Title: CCAAT enhancer binding protein delta (CEBPD), Sus scrofa

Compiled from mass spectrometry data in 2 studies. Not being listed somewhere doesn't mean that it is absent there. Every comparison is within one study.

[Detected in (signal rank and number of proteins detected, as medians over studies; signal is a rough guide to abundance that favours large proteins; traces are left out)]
  pancreatic ductal organoids	rank 2600 of 8300 (1 study)
  longissimus dorsi muscle	rank 2900 of 5100 (1 study)

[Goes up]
  6 months vs 0 months old, small-body Lijiang pigs — longissimus dorsi muscle of small-body Lijiang pigs — 2.6x (n=3)

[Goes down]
  6 months vs 0 months old, large-body Lijiang pigs — longissimus dorsi muscle of large-body Lijiang pigs — quantified only in large 0 mo (n=3)